== XP_020927108.1 ATP synthase-coupling factor 6, mitochondrial in Sus scrofa ==

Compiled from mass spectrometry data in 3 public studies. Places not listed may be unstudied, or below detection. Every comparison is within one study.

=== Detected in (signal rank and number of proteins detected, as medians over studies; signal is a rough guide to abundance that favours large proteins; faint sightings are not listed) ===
- heart — no. 170 of 1300 (2 studies, 120 to 220)
- skeletal muscle (thigh) — no. 260 of 1700 (1 study)
- skeletal muscle (upper arm) — no. 310 of 1600 (1 study)
- skeletal muscle — no. 320 of 1800 (2 studies, 310 to 340)
- triceps brachii muscle — no. 300 of 950 (1 study)
- biceps femoris muscle — no. 440 of 910 (1 study)
- muscle satellite cells — no. 780 of 2700 (1 study)

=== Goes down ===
- skeletal muscle of domestic pigs | DMD exon 52 deletion vs wild type, younger than 1 week | 1.7× (n=4)